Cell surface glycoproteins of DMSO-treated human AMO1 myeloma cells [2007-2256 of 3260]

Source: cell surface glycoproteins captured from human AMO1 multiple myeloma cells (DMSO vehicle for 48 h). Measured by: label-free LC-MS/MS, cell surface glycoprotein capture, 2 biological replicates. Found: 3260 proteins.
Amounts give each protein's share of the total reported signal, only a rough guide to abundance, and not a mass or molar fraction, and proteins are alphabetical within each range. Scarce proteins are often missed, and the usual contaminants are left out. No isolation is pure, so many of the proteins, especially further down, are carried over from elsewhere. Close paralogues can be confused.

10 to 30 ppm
ABCB10 – ATP-binding cassette sub-family B member 10, mitochondrial
ABCB8 – Mitochondrial potassium channel ATP-binding subunit
ACAD8 – Isobutyryl-CoA dehydrogenase, mitochondrial
ACIN1 – Apoptotic chromatin condensation inducer in the nucleus
ACTR2 – Actin-related protein 2
ADAM9 – Disintegrin and metalloproteinase domain-containing protein 9
ADPGK – ADP-dependent glucokinase
ADRM1 – Proteasomal ubiquitin receptor ADRM1
AGFG1 – Arf-GAP domain and FG repeat-containing protein 1
AK6 – Adenylate kinase isoenzyme 6
ALG6 – Dolichyl pyrophosphate Man9GlcNAc2 alpha-1,3-glucosyltransferase
ARIH2 – E3 ubiquitin-protein ligase ARIH2
ARL8B – ADP-ribosylation factor-like protein 8B
ARPC3 – Actin-related protein 2/3 complex subunit 3
ATP6AP2 – Renin receptor
ATP8A1 – Phospholipid-transporting ATPase IA
ATR – Serine/threonine-protein kinase ATR
ATRX – Transcriptional regulator ATRX
BAZ2A – Bromodomain adjacent to zinc finger domain protein 2A
BLM – RecQ-like DNA helicase BLM
BOLA2 – BolA-like protein 2
BOP1 – Ribosome biogenesis protein BOP1
CDC16 – Cell division cycle protein 16 homolog
CDC23 – Cell division cycle protein 23 homolog
CDC27 – Cell division cycle protein 27 homolog
CDK5 – Cyclin-dependent kinase 5
CDK6 – Cyclin-dependent kinase 6
CDYL – Chromodomain Y-like protein
CHCHD6 – MICOS complex subunit MIC25
CHORDC1 – Cysteine and histidine-rich domain-containing protein 1
CISD1 – CDGSH iron-sulfur domain-containing protein 1
CISD2 – CDGSH iron-sulfur domain-containing protein 2
CLIC4 – Chloride intracellular channel protein 4
CLYBL – Citramalyl-CoA lyase, mitochondrial
CNOT6L – CCR4-NOT transcription complex subunit 6-like
CNOT9 – CCR4-NOT transcription complex subunit 9
COG1 – Conserved oligomeric Golgi complex subunit 1
COG3 – Conserved oligomeric Golgi complex subunit 3
COG5 – Conserved oligomeric Golgi complex subunit 5
COX15 – Heme A synthase COX15
COX7C – Cytochrome c oxidase subunit 7C, mitochondrial
CYB5R1 – NADH-cytochrome b5 reductase 1
CYP51A1 – Lanosterol 14-alpha demethylase
DBN1 – Drebrin
DCAF13 – DDB1- and CUL4-associated factor 13
DDX42 – ATP-dependent RNA helicase DDX42
DDX6 – Probable ATP-dependent RNA helicase DDX6
DEF6 – Differentially expressed in FDCP 6 homolog
DENND4A – C-myc promoter-binding protein
DHRS7 – Dehydrogenase/reductase SDR family member 7
DMAP1 – DNA methyltransferase 1-associated protein 1
DUT – Deoxyuridine 5'-triphosphate nucleotidohydrolase, mitochondrial
ECSIT – Evolutionarily conserved signaling intermediate in Toll pathway, mitochondrial
EI24 – Etoposide-induced protein 2.4 homolog
EIF2AK2 – Interferon-induced, double-stranded RNA-activated protein kinase
EIF2AK3 – Eukaryotic translation initiation factor 2-alpha kinase 3
ELMO1 – Engulfment and cell motility protein 1
EMC2 – ER membrane protein complex subunit 2
EXOC2 – Exocyst complex component 2
EXOC8 – Exocyst complex component 8
FADS1 – Acyl-CoA (8-3)-desaturase
FAM171B – Protein FAM171B
FASTKD3 – FAST kinase domain-containing protein 3, mitochondrial
FDX1 – Adrenodoxin, mitochondrial
FLAD1 – FAD synthase
FOXK1 – Forkhead box protein K1
FOXRED1 – FAD-dependent oxidoreductase domain-containing protein 1
FUBP1 – Far upstream element-binding protein 1
GATAD2A – Transcriptional repressor p66-alpha
GATM – Glycine amidinotransferase, mitochondrial
GDF15 – Growth/differentiation factor 15
GGH – Gamma-glutamyl hydrolase
GNAI3 – Guanine nucleotide-binding protein G(i) subunit alpha-3
GNL3L – Guanine nucleotide-binding protein-like 3-like protein
GPATCH8 – G patch domain-containing protein 8
GPD1L – Glycerol-3-phosphate dehydrogenase 1-like protein
GRPEL1 – GrpE protein homolog 1, mitochondrial
GSTK1 – Glutathione S-transferase kappa 1
H1-10 – Histone H1.10
HAT1 – Histone acetyltransferase type B catalytic subunit
HCLS1 – Hematopoietic lineage cell-specific protein
HIBCH – 3-hydroxyisobutyryl-CoA hydrolase, mitochondrial
HMGCS1 – Hydroxymethylglutaryl-CoA synthase, cytoplasmic
HNRNPAB – Heterogeneous nuclear ribonucleoprotein A/B
HOMER3 – Homer protein homolog 3
HSD17B4 – Peroxisomal multifunctional enzyme type 2
ICAM5 – Intercellular adhesion molecule 5
IK – Protein Red
IRF2BP2 – Interferon regulatory factor 2-binding protein 2
ITPR2 – Inositol 1,4,5-trisphosphate-gated calcium channel ITPR2
IVD – Isovaleryl-CoA dehydrogenase, mitochondrial
KDM1A – Lysine-specific histone demethylase 1A
KIF13B – Kinesin-like protein KIF13B
KIF21A – Kinesin-like protein KIF21A
KIFC1 – Kinesin-like protein KIFC1
KNTC1 – Kinetochore-associated protein 1
KPNA3 – Importin subunit alpha-4
LRWD1 – Leucine-rich repeat and WD repeat-containing protein 1
MAN1A2 – Mannosyl-oligosaccharide 1,2-alpha-mannosidase IB
MAP2K7 – Dual specificity mitogen-activated protein kinase kinase 7
MAP4K1 – Mitogen-activated protein kinase kinase kinase kinase 1
MARK2 – Serine/threonine-protein kinase MARK2
MCM3AP – Germinal-center associated nuclear protein
MEF2C – Myocyte-specific enhancer factor 2C
MFAP3/MFAP3L – Microfibril-associated glycoprotein 3
MFN2 – Mitofusin-2
MRI1 – Methylthioribose-1-phosphate isomerase
MRPL20 – Large ribosomal subunit protein bL20m
MRPL23 – Large ribosomal subunit protein uL23m
MRPL27 – Large ribosomal subunit protein bL27m
MRPL41 – Large ribosomal subunit protein mL41
MRPS12 – Small ribosomal subunit protein uS12m
MRPS18A – Large ribosomal subunit protein mL66
MSH3 – DNA mismatch repair protein Msh3
MUC1 – Mucin-1
MYH10 – Myosin-10
NACC1 – Nucleus accumbens-associated protein 1
NAP1L4 – Nucleosome assembly protein 1-like 4
NARS1 – Asparagine--tRNA ligase, cytoplasmic
NASP – Nuclear autoantigenic sperm protein
NCAPD3 – Condensin-2 complex subunit D3
NCEH1 – Neutral cholesterol ester hydrolase 1
NDRG1 – Protein NDRG1
NDUFB8 – NADH dehydrogenase [ubiquinone] 1 beta subcomplex subunit 8, mitochondrial
NHP2 – H/ACA ribonucleoprotein complex subunit 2
NIP7 – 60S ribosome subunit biogenesis protein NIP7 homolog
NKAP – NF-kappa-B-activating protein
NLRP2 – NACHT, LRR and PYD domains-containing protein 2
NOA1 – Nitric oxide-associated protein 1
NPC1 – NPC intracellular cholesterol transporter 1
NR2C2 – Nuclear receptor subfamily 2 group C member 2
NUDT1 – Oxidized purine nucleoside triphosphate hydrolase
NUP35 – Nucleoporin NUP35
OGFR – Opioid growth factor receptor
OGT – UDP-N-acetylglucosamine--peptide N-acetylglucosaminyltransferase 110 kDa subunit
ORC4 – Origin recognition complex subunit 4
ORC5 – Origin recognition complex subunit 5
OTULIN – Ubiquitin thioesterase otulin
P2RY8 – S-geranylgeranyl-glutathione receptor P2RY8
PANK4 – 4'-phosphopantetheine phosphatase
PCF11 – Pre-mRNA cleavage complex 2 protein Pcf11
PCNP – PEST proteolytic signal-containing nuclear protein
PDCD4 – Programmed cell death protein 4
PDE12 – 2',5'-phosphodiesterase 12
PDXP – Chronophin
PEX16 – Peroxisomal membrane protein PEX16
PHF8 – Histone lysine demethylase PHF8
PIGO – GPI ethanolamine phosphate transferase 3, catalytic subunit
PIP4K2A – Phosphatidylinositol 5-phosphate 4-kinase type-2 alpha
PIP5K1A – Phosphatidylinositol 4-phosphate 5-kinase type-1 alpha
PLOD1 – Procollagen-lysine,2-oxoglutarate 5-dioxygenase 1
PLOD3 – Multifunctional procollagen lysine hydroxylase and glycosyltransferase LH3
PMPCA – Mitochondrial-processing peptidase subunit alpha
PNPLA6 – Patatin-like phospholipase domain-containing protein 6
POLR1B – DNA-directed RNA polymerase I subunit RPA2
POLR1G – DNA-directed RNA polymerase I subunit RPA34
POLR3A – DNA-directed RNA polymerase III subunit RPC1
POP1 – Ribonucleases P/MRP protein subunit POP1
PPIP5K2 – Inositol hexakisphosphate and diphosphoinositol-pentakisphosphate kinase 2
PPOX – Protoporphyrinogen oxidase
PPP1CC – Serine/threonine-protein phosphatase PP1-gamma catalytic subunit
PPP1R18 – Phostensin
PPP2R1B – Serine/threonine-protein phosphatase 2A 65 kDa regulatory subunit A beta isoform
PPP6R3 – Serine/threonine-protein phosphatase 6 regulatory subunit 3
PRKAG1 – 5'-AMP-activated protein kinase subunit gamma-1
PRKCD – Protein kinase C delta type
PRPF3 – U4/U6 small nuclear ribonucleoprotein Prp3
PRPF38B – Pre-mRNA-splicing factor 38B
PSMA3 – Proteasome subunit alpha type-3
PSME3 – Proteasome activator complex subunit 3
PSMF1 – Proteasome inhibitor PI31 subunit
PTCD2 – Pentatricopeptide repeat-containing protein 2, mitochondrial
PTPN11 – Tyrosine-protein phosphatase non-receptor type 11
PTRH2 – Peptidyl-tRNA hydrolase 2, mitochondrial
PUS1 – Pseudouridylate synthase 1 homolog
RAB24 – Ras-related protein Rab-24
RAB29 – Ras-related protein Rab-7L1
RABGGTA – Geranylgeranyl transferase type-2 subunit alpha
RAP1GDS1 – Rap1 GTPase-GDP dissociation stimulator 1
RBM4/RBM4B – RNA-binding protein 4
RCSD1 – CapZ-interacting protein
RELL1 – RELT-like protein 1
RFTN1 – Raftlin
RHOT1 – Mitochondrial Rho GTPase 1
RINT1 – RAD50-interacting protein 1
RNGTT – mRNA-capping enzyme
RPRD2 – Regulation of nuclear pre-mRNA domain-containing protein 2
RRP9 – U3 small nucleolar RNA-interacting protein 2
RSBN1L – Lysine-specific demethylase RSBN1L
RTF1 – RNA polymerase-associated protein RTF1 homolog
S1PR2 – Sphingosine 1-phosphate receptor 2
SAFB – Scaffold attachment factor B1
SCAMP2 – Secretory carrier-associated membrane protein 2
SEC24B – Protein transport protein Sec24B
SELENOI – Ethanolaminephosphotransferase 1
SENP1 – Sentrin-specific protease 1
SGPP1 – Sphingosine-1-phosphate phosphatase 1
SHPK – Sedoheptulokinase
SKP1 – S-phase kinase-associated protein 1
SLC22A5 – Organic cation/carnitine transporter 2
SLC29A2 – Equilibrative nucleoside transporter 2
SLC35A1 – CMP-sialic acid transporter
SLC52A2 – Solute carrier family 52, riboflavin transporter, member 2
SMARCB1 – SWI/SNF-related matrix-associated actin-dependent regulator of chromatin subfamily B member 1
SMC1B – Structural maintenance of chromosomes protein 1B
SMC5 – Structural maintenance of chromosomes protein 5
SPG7 – Mitochondrial inner membrane m-AAA protease component paraplegin
SPOUT1 – 28S rRNA (uridine-N(3))-methyltransferase
SPPL2B – Signal peptide peptidase-like 2B
ST3GAL1 – CMP-N-acetylneuraminate-beta-galactosamide-alpha-2,3-sialyltransferase 1
STAT5B/STAT5A – Signal transducer and activator of transcription 5B
STIP1 – Stress-induced-phosphoprotein 1
STK11IP – Serine/threonine-protein kinase 11-interacting protein
STXBP2 – Syntaxin-binding protein 2
SUPT6H – Transcription elongation factor SPT6
SUZ12 – Polycomb protein SUZ12
TAMM41 – Phosphatidate cytidylyltransferase, mitochondrial
TFG – Protein TFG
TIMM17B – Mitochondrial import inner membrane translocase subunit Tim17-B
TLR7 – Toll-like receptor 7
TM9SF1 – Transmembrane 9 superfamily member 1
TMC6 – Transmembrane channel-like protein 6
TMEM201 – Transmembrane protein 201
TNFRSF10B – Tumor necrosis factor receptor superfamily member 10B
TOMM40L – Mitochondrial import receptor subunit TOM40B
TOR1AIP2 – Torsin-1A-interacting protein 2
TP53BP1 – TP53-binding protein 1
TRIP4 – Activating signal cointegrator 1
TSPO – Translocator protein
TTI1 – TELO2-interacting protein 1 homolog
TYK2 – Non-receptor tyrosine-protein kinase TYK2
TYW1 – S-adenosyl-L-methionine-dependent tRNA 4-demethylwyosine synthase TYW1
UAP1 – UDP-N-acetylhexosamine pyrophosphorylase
UPF2 – Regulator of nonsense transcripts 2
USP24 – Ubiquitin carboxyl-terminal hydrolase 24
VPS18 – Vacuolar protein sorting-associated protein 18 homolog
VPS52 – Vacuolar protein sorting-associated protein 52 homolog
VPS53 – Vacuolar protein sorting-associated protein 53 homolog
WDR12 – Ribosome biogenesis protein WDR12
WDR5 – WD repeat-containing protein 5
XRN1 – 5'-3' exoribonuclease 1
YIPF3 – Protein YIPF3
YIPF4 – Protein YIPF4
ZC3H13 – Zinc finger CCCH domain-containing protein 13
ZC3H15 – Zinc finger CCCH domain-containing protein 15
ZCCHC8 – Zinc finger CCHC domain-containing protein 8
ZFC3H1 – Zinc finger C3H1 domain-containing protein
ZMYM2 – Zinc finger MYM-type protein 2
ZNF512 – Zinc finger protein 512
ZPR1 – Zinc finger protein ZPR1